**Arabidopsis thaliana At5g09450 (Pentatricopeptide repeat-containing protein At5g09450, mitochondrial)**

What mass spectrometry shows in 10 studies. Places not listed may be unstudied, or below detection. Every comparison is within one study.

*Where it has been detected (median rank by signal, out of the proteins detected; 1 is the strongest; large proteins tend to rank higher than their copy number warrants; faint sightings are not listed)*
* cultured cells — #2200 of 5100 (2 studies, 2200 to 2300)
* cell suspension culture — #2700 of 4800 (1 study)
* seedling — #3200 of 4900 (3 studies, 3000 to 3200)
* seed — #4500 of 7800 (1 study)

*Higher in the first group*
* leaves of mature rosette of Arabidopsis thaliana | ciaf1-1 mutant vs wild type Col-0 | 1.4-fold (n=2)
* 8-day-old dark-grown seedlings of Arabidopsis thaliana | lon1-1 mutant vs wild type Col-0 | 2-fold (n=3)

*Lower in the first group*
* Arabidopsis thaliana Col-0 plants | carbon starvation vs control with carbon | 3.3-fold (n=4)
* Arabidopsis thaliana Col-0 plants | nitrogen starvation vs control with nitrogen | 3.9-fold (n=4)
* Arabidopsis thaliana plants | carbon starvation vs control with carbon, in atg5 knockout | 2.3-fold (n=4)
* Arabidopsis thaliana plants | carbon starvation vs control with carbon, in atg7 knockout | 3.1-fold (n=4)
* Arabidopsis thaliana plants | carbon starvation vs control with carbon, in atg8 nine-gene mutant | 2.9-fold (n=4)

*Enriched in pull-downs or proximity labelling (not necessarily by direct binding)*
* mitochondria from flower buds of Arabidopsis thaliana expressing the IMTACT construct | IMTACT affinity-purified vs crude mitochondrial fraction, flower buds | quantified only in IMTACT bud (n=4)